Dmel\CG15439 – LD43150p in Drosophila melanogaster [Q9VQZ8]

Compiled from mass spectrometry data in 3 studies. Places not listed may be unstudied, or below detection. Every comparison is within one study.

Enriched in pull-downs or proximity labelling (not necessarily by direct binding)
meta-loop anchor L34_A39 DNA vs control DNA pull-down — DNA pull-downs of in vitro assembled chromatin from Drosophila melanogaster embryo extract incubated with adult head nuclear extract — 2.2× (n=3)
meta-loop anchor L34_A42 DNA vs control DNA pull-down — DNA pull-downs of in vitro assembled chromatin from Drosophila melanogaster embryo extract incubated with adult head nuclear extract — 3.3× (n=3)
double-stranded ISD vs single-stranded ISD DNA — nucleic acid affinity pull-downs from lysates of Drosophila melanogaster S2 cells — quantified only in dsISD DNA (n=3)
hangover-GFP anti-GFP IP vs untagged control anti-GFP IP — nuclear extracts of Drosophila S2 cells — 9.9× (n=3)